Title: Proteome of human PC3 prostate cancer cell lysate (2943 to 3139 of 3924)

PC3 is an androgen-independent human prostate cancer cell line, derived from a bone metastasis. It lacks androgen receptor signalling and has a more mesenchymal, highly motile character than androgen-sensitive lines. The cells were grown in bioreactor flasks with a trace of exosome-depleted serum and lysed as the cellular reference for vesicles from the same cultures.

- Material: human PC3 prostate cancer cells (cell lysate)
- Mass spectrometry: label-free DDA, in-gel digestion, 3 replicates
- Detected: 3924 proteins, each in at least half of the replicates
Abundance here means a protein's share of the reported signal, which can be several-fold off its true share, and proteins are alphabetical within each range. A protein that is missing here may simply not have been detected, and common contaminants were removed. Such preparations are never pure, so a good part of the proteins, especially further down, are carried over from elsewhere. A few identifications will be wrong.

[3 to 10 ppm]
gene name	annotated in
A2ML1	secreted
ABCC3	basolateral cell membrane and basal cell membrane
ADAM9	cell membrane and secreted
ADD3	cytoplasm and cytoskeleton
AGO1	cytoplasm and p-body
AKAP8	nucleus and nucleolus
ALDH3A1	cytoplasm
ALG5	endoplasmic reticulum
ALKBH7	mitochondrion
ALPP	cell membrane
ANKRD13A	cell membrane and late endosome
AP3S1	Golgi and cytoplasmic vesicle membrane
APOE	secreted and extracellular space
ARFGAP1	cytoplasm and Golgi
ARHGAP29	
ARHGAP5	cytoplasm and cell membrane
ARHGEF18	cytoplasm and cytoskeleton
ARIH1	cytoplasm and nucleus
ASAP2	cytoplasm and Golgi
ATG4B	cytoplasm and cytosol
ATP5F1D	mitochondrion
ATP6V1D	membrane and cytoplasmic vesicle
ATXN2	cytoplasm
B4GALNT4	Golgi
BAIAP2L1	cytoplasm and cytoskeleton
BCAS2	nucleus and nucleolus
BMI1	nucleus and cytoplasm
BRAT1	nucleus and cytoplasm
BRCC3	nucleus and cytoplasm
CASP6	cytoplasm and nucleus
CBX5	nucleus and chromosome
CCDC88B	membrane and cytoplasm
CD276	membrane
CDC23	
CDC42BPG	cytoplasm
CERT1	cytoplasm and Golgi
CHD2	nucleus
CHMP6	endomembrane system and endosome membrane
CHMP7	cytoplasm and nucleus
CIAPIN1	cytoplasm and nucleus
CLNS1A	cytoplasm and cytosol
COG5	cytoplasm and cytosol
COX11	mitochondrion
COX5A	mitochondrion
CPPED1	cytoplasm
CSNK1D	cytoplasm and nucleus
CST3	secreted
CTSF	lysosome
DBT	mitochondrion
DCAKD	
DDI2	cytoplasm and cytosol
DENND10	late endosome
DIAPH2	cytoplasm and cytosol
DPH5	
DSG2	cell membrane and cell junction
DUSP6	cytoplasm
EIF4G3	
EPHB4	cell membrane
ERCC4	nucleus and chromosome
ERCC6L	chromosome and centromere
ERG28	endoplasmic reticulum
FARP2	
FN3KRP	
GCA	cytoplasm and cytoplasmic granule membrane
GCC1	cytoplasm and Golgi
GLMN	
GRHL2	nucleus and membrane
GTF2F2	nucleus
GTF3C2	nucleus
H2AC4	nucleus and chromosome
HACL1	peroxisome
HDGFL2	nucleus and cytoplasm
HDHD5	
HINT2	mitochondrion
HLTF	cytoplasm and nucleus
HPS6	microsome membrane and cytoplasm
HTRA1	cell membrane and secreted
INHBB	secreted
IREB2	cytoplasm
ISG20	nucleus and nucleolus
ITM2B	Golgi and cell membrane
KIF11	cytoplasm and cytoskeleton
LARP4	cytoplasm and stress granule
LCMT1	
LENG9	
LEO1	nucleus
LLGL2	cytoplasm
LRATD2	
MAD2L1	nucleus and chromosome
MAP2K4	cytoplasm and nucleus
MAP7	cytoplasm and perinuclear region
MCMBP	nucleus
MCU	mitochondrion
METTL2B	cytoplasm
MICAL2	nucleus and cytoplasm
MINPP1	endoplasmic reticulum and secreted
MLYCD	cytoplasm and mitochondrion
MPO	lysosome
MRPS23	mitochondrion
MRPS25	mitochondrion
MRPS9	mitochondrion
MTARC2	mitochondrion and peroxisome
MVB12A	cytoplasm and nucleus
MVB12B	endosome and late endosome membrane
NACC1	nucleus and cytoplasm
NADSYN1	
NHSL3	
NME3	mitochondrion and cytoplasm
NOLC1	nucleus and nucleolus
NOMO1	endoplasmic reticulum
NT5C3B	cytoplasm
NUCB1	Golgi and cytoplasm
NUP35	nucleus and nuclear pore complex
NUP43	chromosome and centromere
NXN	cytoplasm and cytosol
OCIAD1	endosome
ODR4	membrane
OXR1	mitochondrion
P2RX4	cell membrane and lysosome
PALLD	cytoplasm and cytoskeleton
PANX1	cell membrane and endoplasmic reticulum
PARP9	cytoplasm and cytosol
PDE6D	cytoplasm and cytosol
PDK1	mitochondrion
PDLIM1	cytoplasm and cytoskeleton
PDP1	mitochondrion
PIAS2	nucleus and pml body
PIK3C2A	cell membrane and cytoplasmic vesicle
PIP4K2B	endoplasmic reticulum and cell membrane
PKN1	cytoplasm and nucleus
PKP4	cell junction and desmosome
PLEKHB1	membrane and cytoplasm
POGLUT1	endoplasmic reticulum
POGZ	nucleus and chromosome
PPFIBP2	
PPIL3	
PPM1B	cytoplasm and cytosol
PPP1R8	nucleus and cytoplasm
PRELID1	mitochondrion
PRRC2C	cytoplasm and stress granule
PRSS23	secreted
PUS7	nucleus
RAB34	cytoplasm and Golgi
RAB5A	cell membrane and early endosome membrane
RABGGTB	
RALBP1	cell membrane and cytoplasm
RBBP9	
RBM10	nucleus
RBM34	nucleus and nucleolus
RBM8A	nucleus and cytoplasm
RCN2	endoplasmic reticulum
RELCH	recycling endosome and Golgi
RIF1	nucleus and chromosome
RIGI	cytoplasm and cell projection
RIPK1	cytoplasm and cell membrane
RPL37A	cytoplasm
RUSF1	membrane
SF3B6	nucleus
SI	apical cell membrane
SLC12A9	cell membrane and lysosome
SLC25A20	mitochondrion
SLC29A1	basolateral cell membrane and apical cell membrane
SLTM	nucleus
SNRPE	cytoplasm and cytosol
SNX9	cytoplasmic vesicle membrane and cell membrane
SOD3	secreted and extracellular space
SON	nucleus
SORT1	Golgi and endosome membrane
SREK1	nucleus
STAMBP	nucleus and membrane
STEAP1	endosome membrane and cell membrane
STK10	cell membrane
STK24	cytoplasm and nucleus
STX4	cell membrane and cell projection
SUCO	rough endoplasmic reticulum membrane
SYNE2	nucleus and sarcoplasmic reticulum membrane
TANC1	postsynaptic density
TBC1D23	Golgi and cytoplasmic vesicle
TBC1D8B	cytoplasm and cytosol
TCAF1	cell membrane
TELO2	cytoplasm and membrane
TENT4B	nucleus and nucleolus
TERF2	nucleus and chromosome
THBS4	endoplasmic reticulum and sarcoplasmic reticulum
THOC5	nucleus and cytoplasm
TOR1A	endoplasmic reticulum and nucleus
TOX4	nucleus and chromosome
TSPAN14	cell membrane
TSPAN6	membrane
TXNRD2	mitochondrion
UBQLN1	cytoplasm and nucleus
UBXN6	cytoplasm and cytosol
UFSP2	endoplasmic reticulum and cytoplasm
URB1	nucleus and nucleolus
YIF1B	endoplasmic reticulum and Golgi
YME1L1	mitochondrion
ZFPL1	Golgi